== Rattus norvegicus 40S ribosomal protein S20 (LOC679899) [A0A8I6AG52] ==

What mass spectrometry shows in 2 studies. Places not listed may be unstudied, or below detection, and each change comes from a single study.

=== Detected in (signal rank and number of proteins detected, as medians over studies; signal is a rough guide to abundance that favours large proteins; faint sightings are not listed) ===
  NR8383 cells — no. 240 of 6000 (1 study)
  left ventricle — no. 660 of 5400 (1 study)
  right atrium — no. 800 of 5700 (1 study)
  left atrium — no. 820 of 5600 (1 study)
  right ventricle — no. 900 of 5300 (1 study)